RAP1B – small monomeric GTPase, Salmo salar

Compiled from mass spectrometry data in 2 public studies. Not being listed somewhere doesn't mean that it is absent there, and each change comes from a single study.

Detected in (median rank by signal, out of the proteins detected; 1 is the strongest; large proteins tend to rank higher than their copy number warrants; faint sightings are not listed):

  medulla oblongata | rank 880 of 9100 (1 study)
  optic tectum | rank 1300 of 9400 (1 study)
  pituitary gland | rank 1400 of 9400 (1 study)
  cerebellum | rank 1400 of 9300 (1 study)
  telencephalon | rank 1500 of 9700 (1 study)
  skin mucus | rank 520 of 860 (1 study)